Title: GAE1, UDP-glucuronate 4-epimerase 1 in Arabidopsis thaliana [Q9M0B6]

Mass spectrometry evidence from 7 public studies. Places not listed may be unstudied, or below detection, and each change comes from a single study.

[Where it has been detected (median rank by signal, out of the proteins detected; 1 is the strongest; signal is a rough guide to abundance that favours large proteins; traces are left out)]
• cultured cells | no. 2300 of 3500 (1 study)
• root | no. 4300 of 7800 (2 studies)
• whole plant | no. 7100 of 10000 (1 study)

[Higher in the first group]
• seeds of Arabidopsis thaliana accession Col-0 | imbibed (48 h) vs after-ripened seeds, monosomal fraction | 4× (n=3)

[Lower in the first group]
• leaves of 28-day-old Arabidopsis thaliana plants | pNHP2 line vs wild type | 1.9× (n=3)

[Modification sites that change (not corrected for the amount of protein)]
• K15 ubiquitination (K-ε-GG) (Q9M0B6): 10-day-old Arabidopsis thaliana seedlings | dexamethasone (10 µM, 6 h, VND7 induction) vs mock, in VND7-VP16-GR line | quantified only in VND7 mock (n=4)